Title: Neurospora crassa stk-50 Serine/threonine-protein kinase gad8

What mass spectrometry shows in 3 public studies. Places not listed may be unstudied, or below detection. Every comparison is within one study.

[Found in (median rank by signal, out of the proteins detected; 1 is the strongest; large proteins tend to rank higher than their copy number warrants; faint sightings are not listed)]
• mycelium: #540 of 3600 (1 study)
• cultured cells: #540 of 3200 (2 studies, 520 to 550)
• conidia: #1300 of 3600 (1 study)